Saccharomyces cerevisiae RTN2, Reticulon-like protein 2

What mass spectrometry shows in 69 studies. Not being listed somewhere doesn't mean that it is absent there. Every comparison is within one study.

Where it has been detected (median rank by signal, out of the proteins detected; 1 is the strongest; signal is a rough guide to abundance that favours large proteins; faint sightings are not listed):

colonies — no. 270 of 2500 (1 study)
yeast bread (Triticum aestivum with Saccharomyces cerevisiae) — no. 410 of 1400 (1 study)
cultured cells — no. 1000 of 3200 (49 studies, middle half 570 to 1600)
meiotic cells — no. 980 of 2600 (1 study)

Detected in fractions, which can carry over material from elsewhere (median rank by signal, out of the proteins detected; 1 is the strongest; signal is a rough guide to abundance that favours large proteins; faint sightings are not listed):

cultured cells, ER membranes, Elo3 immunoisolation — no. 83 of 2100 (1 study)
cultured cells, ER membranes, Rtn1 immunoisolation — no. 96 of 1600 (1 study)
cultured cells, vacuoles — no. 310 of 2000 (1 study)
cultured cells, insoluble fraction — no. 710 of 3200 (2 studies, 550 to 880)
cultured cells, mitochondria — no. 950 of 3500 (2 studies, 870 to 1000)

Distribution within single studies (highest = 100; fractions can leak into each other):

fractions of cultured cells: ER membranes, Rtn1 immunoisolation 100, carbonate-washed membranes 10, crude membranes 4, whole 2
fractions of cultured cells: 30 kDa filter retentate 100, 50 kDa filter retentate 92, 100 kDa filter retentate 42

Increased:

tunicamycin (4 h) vs untreated [wild-type Saccharomyces cerevisiae cells grown in SCD medium]: quantified only in WT tunicamycin 4 h (n=4)
rpn4 deletion vs wild type, both untreated [wild-type Saccharomyces cerevisiae cells grown in SCD medium]: quantified only in rpn4 untreated (n=4)
tunicamycin (4 h) vs untreated, in rpn4 deletion cells [wild-type Saccharomyces cerevisiae cells grown in SCD medium]: 8.6-fold (n=4)
ups1Δ vs wild type [Saccharomyces cerevisiae cells grown in synthetic complete glucose medium]: 3.5-fold (n=4)
42 °C for 60 min vs 25 °C, wild type [Saccharomyces cerevisiae cells]: 44-fold (n=3)
37 °C for 60 min vs 25 °C, wild type [Saccharomyces cerevisiae cells]: 50-fold (n=3)
spe1 deletion vs wild type, both under 6 h nitrogen starvation [Saccharomyces cerevisiae BY4741 yeast cells]: 2-fold (n=4)
GC7 vs no GC7, both in spe1 deletion under 6 h nitrogen starvation [Saccharomyces cerevisiae BY4741 yeast cells]: 1.5-fold (n=4)
10 mg/L copper vs 0.25 mg/L copper [cultures of Saccharomyces cerevisiae wine yeast strains AWRI 3471 and AWRI 4052]: 2.7-fold (n=6)
heat stress (39 C) vs unstressed [formaldehyde cross-linked total lysate (low-speed clarified) of Saccharomyces cerevisiae cells expressing Myc-tagged Tpk3]: 47-fold (n=3)
heat stress (39 C) vs unstressed, supernatant fraction [high-speed sedimentation fractions of cross-linked lysate of Saccharomyces cerevisiae cells expressing Myc-tagged Tpk3]: 110-fold (n=3)
2 h glycerol at 37°C vs glucose, wild type [Saccharomyces cerevisiae BY4741 cells]: 11-fold (n=4)
ethanol vs glucose as carbon source, wild type [Saccharomyces cerevisiae cells]: 45-fold (n=4)
PSD1 overexpression import stress vs no stress [whole-cell lysates of W303 yeast expressing V5-Pdr3]: 1.7-fold (n=3)
prior heat shock vs no heat shock, 1 h glucose starvation [haploid Saccharomyces cerevisiae cells grown in SCD medium]: 3.1-fold (n=4)
prior heat shock vs no heat shock, 20 h glucose starvation [haploid Saccharomyces cerevisiae cells grown in SCD medium]: 2.4-fold (n=4)
prior heat shock vs no heat shock, 1 h glucose starvation with antimycin A [haploid Saccharomyces cerevisiae cells grown in SCD medium]: 2.9-fold (n=4)
prior heat shock vs no heat shock, 20 h glucose starvation with antimycin A [haploid Saccharomyces cerevisiae cells grown in SCD medium]: 2.5-fold (n=4)

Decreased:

psr1 psr2 double deletion vs wild type [Saccharomyces cerevisiae P1 strain colonies grown 4 days on GMA medium]: 1.8-fold (n=3)
nitrogen limitation (C/N 30) vs carbon limitation [Saccharomyces cerevisiae chemostat cultures at dilution rate 0.2 per hour]: 1.8-fold (n=2)
nitrogen limitation (C/N 50) vs carbon limitation [Saccharomyces cerevisiae chemostat cultures at dilution rate 0.2 per hour]: 1.6-fold (n=2)
nitrogen limitation (C/N 115) vs carbon limitation [Saccharomyces cerevisiae chemostat cultures at dilution rate 0.2 per hour]: 2.1-fold (n=2)
two-compartment scale-down system with glucose gradients vs single well-mixed chemostat [glucose-limited chemostat cultures of Saccharomyces cerevisiae CEN.PK113-7D]: 2.4-fold (n=18)
Zeocin vs untreated, in arp8 deletion cells [whole-cell extract of alpha-factor G1-arrested Saccharomyces cerevisiae cells]: 1.4-fold (n=3)
Hsf1 depletion with Msn2/Msn4 deletion vs wild type, at 25 °C [Saccharomyces cerevisiae cells]: 38-fold (n=3)
Hsf1 depletion with Msn2/Msn4 deletion vs wild type, at 37 °C for 60 min [Saccharomyces cerevisiae cells]: 91-fold (n=3)
Hsf1 depletion with Msn2/Msn4 deletion vs wild type, at 42 °C for 60 min [Saccharomyces cerevisiae cells]: quantified only in WT pellet 42C (n=3)
Hsf1 depletion with Msn2/Msn4 deletion vs control strain, at 25 °C [Saccharomyces cerevisiae anchor-away strain cells]: 9.5-fold (n=3); this study has 2 more such comparisons
2 h recovery vs YPE growth, wild type [Saccharomyces cerevisiae cells]: 2.7-fold (n=3)
pho81 deletion vs wild type, both under phosphate starvation [Saccharomyces cerevisiae W303-derived yeast cells]: 2-fold (n=3)
atg13 pho81 double deletion vs wild type, both under phosphate starvation [Saccharomyces cerevisiae W303-derived yeast cells]: 1.7-fold (n=3)
atg13 deletion vs wild type, both under nitrogen starvation [Saccharomyces cerevisiae W303-derived yeast cells]: 3.3-fold (n=3)
atg13 pho81 double deletion vs wild type, both under nitrogen starvation [Saccharomyces cerevisiae W303-derived yeast cells]: 3.7-fold (n=3)
glucose starvation in SC medium for 1 h vs exponential growth in glucose medium [haploid Saccharomyces cerevisiae cells grown in SCD medium]: 1.5-fold (n=4)
antimycin A vs no antimycin A, 20 h glucose starvation [haploid Saccharomyces cerevisiae cells grown in SCD medium]: 2-fold (n=4)

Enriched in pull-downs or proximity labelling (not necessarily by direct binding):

HA-PUB1 WT pull-down vs background control pull-down [anti-HA pull-downs from Saccharomyces cerevisiae cell lysates]: 3.4-fold (n=5)
His-Hsc82 pull-down vs untagged strain pull-down [cobalt-affinity pull-downs from UV-irradiated Saccharomyces cerevisiae W303 cells]: 2.8-fold (n=3)
His-Hsp90-Bpa pull-down vs untagged strain pull-down [cobalt-affinity pull-downs from UV-irradiated Saccharomyces cerevisiae W303 cells]: 11-fold (n=3)
intermembrane space APEX vs no APEX, wild type [streptavidin pull-downs of biotinylated proteins from isolated mitochondria of Saccharomyces cerevisiae]: quantified only in WT IMS-APEX (n=4)

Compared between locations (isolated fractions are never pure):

Elo3-isolated ER membranes vs whole cell lysate [Saccharomyces cerevisiae cells expressing Elo3 bait grown in SCD complete medium]: 27-fold higher (n=3)
Rtn1-isolated ER membranes vs whole cell lysate [Saccharomyces cerevisiae cells expressing Rtn1 bait grown in SCD complete medium]: 38-fold higher (n=3)

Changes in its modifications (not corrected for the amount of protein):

S227 phosphorylation (Q12443): PKA inhibitor vs untreated, in exponential growth [Saccharomyces cerevisiae cells grown in SD medium]: 3.5-fold higher (n=3)
S227 phosphorylation (Q12443): heat shock vs exponential growth, both untreated [Saccharomyces cerevisiae cells grown in SD medium]: quantified only in exponential untreated (n=3)
S242 phosphorylation (Q12443): rapamycin for 1 h vs untreated, in npr1 deletion cells [Saccharomyces cerevisiae cells grown in synthetic dextrose complete medium]: 1.6-fold higher (n=3)
S242 phosphorylation (Q12443): 8 days of starvation vs exponential growth, both untreated [Saccharomyces cerevisiae cells grown in SD medium]: quantified only in day 8 untreated (n=3)
S242 phosphorylation (Q12443): nitrogen starvation vs exponential growth, wild type [Saccharomyces cerevisiae wild-type cells grown in synthetic dextrose complete medium]: 6.6-fold lower (n=6)
S242 phosphorylation (Q12443): starvation vs exponential growth [Saccharomyces cerevisiae BY4741 cells]: 14-fold higher (n=2)
S245 phosphorylation (Q12443): rim15 deletion vs wild type, both treated with rapamycin for 1 h [Saccharomyces cerevisiae cells grown in synthetic dextrose complete medium]: 3.4-fold lower (n=3)
S245 phosphorylation (Q12443): nitrogen starvation vs exponential growth, wild type [Saccharomyces cerevisiae wild-type cells grown in synthetic dextrose complete medium]: 2.1-fold higher (n=6)
S246 phosphorylation (Q12443): rapamycin for 1 h vs untreated, in npr1 deletion cells [Saccharomyces cerevisiae cells grown in synthetic dextrose complete medium]: 1.5-fold higher (n=3)
S278 phosphorylation (Q12443): rapamycin for 1 h vs untreated, in npr1 deletion cells [Saccharomyces cerevisiae cells grown in synthetic dextrose complete medium]: 1.6-fold higher (n=3)
S278 phosphorylation (Q12443): PKA inhibitor vs untreated, under heat shock [Saccharomyces cerevisiae cells grown in SD medium]: 3.5-fold higher (n=3)
S278 phosphorylation (Q12443): 8 days of starvation vs exponential growth, both untreated [Saccharomyces cerevisiae cells grown in SD medium]: 5.6-fold higher (n=3)
S278 phosphorylation (Q12443): nitrogen starvation vs exponential growth, wild type [Saccharomyces cerevisiae wild-type cells grown in synthetic dextrose complete medium]: 1.7-fold higher (n=6)
S346 phosphorylation (Q12443): rapamycin for 1 h vs untreated, in npr1 deletion cells [Saccharomyces cerevisiae cells grown in synthetic dextrose complete medium]: 4.1-fold higher (n=3)
S346 phosphorylation (Q12443): nitrogen starvation vs exponential growth, wild type [Saccharomyces cerevisiae wild-type cells grown in synthetic dextrose complete medium]: 2.2-fold higher (n=6)
S370 phosphorylation (Q12443): 8 days of starvation vs exponential growth, both untreated [Saccharomyces cerevisiae cells grown in SD medium]: quantified only in day 8 untreated (n=3)